**Coronin-2A (CORO2A), Bos taurus**

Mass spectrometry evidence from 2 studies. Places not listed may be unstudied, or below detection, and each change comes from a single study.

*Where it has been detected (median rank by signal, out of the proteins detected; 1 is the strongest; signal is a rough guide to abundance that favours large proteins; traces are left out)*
MDBK cells [#1900 of 3100 (1 study)]
MDBK cells (Bos taurus with Caprine alphaherpesvirus 1) [#1900 of 3100 (1 study)]

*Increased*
primary bovine myoblast lines derived from skeletal muscle and expanded in culture | conventional differentiation medium vs undifferentiated myoblasts in myoblast medium | 1.7x (n=2)